**Schizosaccharomyces pombe slt1 (Protein slt1)**

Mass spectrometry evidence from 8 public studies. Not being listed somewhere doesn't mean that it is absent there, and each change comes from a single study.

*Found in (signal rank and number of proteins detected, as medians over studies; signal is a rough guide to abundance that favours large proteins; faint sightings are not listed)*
  cultured cells; rank 1100 of 2400 (4 studies, 660 to 1300)

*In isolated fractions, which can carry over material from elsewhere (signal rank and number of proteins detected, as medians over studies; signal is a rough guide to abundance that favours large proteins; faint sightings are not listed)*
  cultured cells, culture medium; rank 130 of 2800 (1 study)

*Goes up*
  thiamine (4 h, slp1 repression) vs 0 h [fission yeast p41-nmt1:slp1 cells grown in EMM]: 1.8x (n=4)
  thiamine (5 h, slp1 repression) vs 0 h [fission yeast p41-nmt1:slp1 cells grown in EMM]: 1.5x (n=4)
  thiamine (6 h, slp1 repression) vs 0 h [fission yeast p41-nmt1:slp1 cells grown in EMM]: 1.7x (n=4)
  phosphate-free medium for 4 h vs before starvation [Schizosaccharomyces pombe whole-cell lysates]: 2.3x
  phosphate-free medium for 8 h vs before starvation [Schizosaccharomyces pombe whole-cell lysates]: 2.5x
  phosphate-free medium for 12 h vs before starvation [Schizosaccharomyces pombe whole-cell lysates]: 2.3x
  phosphate-free medium for 24 h vs before starvation [Schizosaccharomyces pombe whole-cell lysates]: 2x

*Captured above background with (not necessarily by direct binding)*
  Ino80-3HA pull-down vs untagged control [anti-HA pull-downs from fission yeast cells]: quantified only in Ino80-HA bait (n=3)
  Epe1-GFP pull-down vs untagged control [anti-GFP pull-downs from Schizosaccharomyces pombe cells]: 16x (n=3)
  Epe1ΔN150-GFP pull-down vs untagged control [anti-GFP pull-downs from Schizosaccharomyces pombe cells]: quantified only in Epe1ΔN150-GFP (n=3)